ACAT2 (Uncharacterized protein) in Cavia porcellus

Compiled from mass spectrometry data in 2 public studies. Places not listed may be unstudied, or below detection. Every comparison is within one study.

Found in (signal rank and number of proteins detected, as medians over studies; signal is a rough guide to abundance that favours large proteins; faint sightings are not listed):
- cochlea; rank 170 of 1300 (1 study)
- retina; rank 860 of 6600 (1 study)
- sclera; rank 1000 of 6100 (1 study)
- choroid; rank 1200 of 6700 (1 study)